# sdhaf4, chromosome 6 open reading frame 57, Danio rerio

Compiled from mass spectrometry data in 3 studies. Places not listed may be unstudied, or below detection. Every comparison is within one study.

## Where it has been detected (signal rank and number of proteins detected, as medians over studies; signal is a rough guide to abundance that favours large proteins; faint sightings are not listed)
  larval trunk  rank 2100 of 5700 (1 study)
  ventricle  rank 2700 of 5000 (1 study)
  atrium  rank 3600 of 5300 (1 study)

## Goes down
  day 14 (stationary phase) vs day 8 (exponential phase) [zebrafish PAC2 embryonic cell line cultured cells]: 2.4-fold (n=4)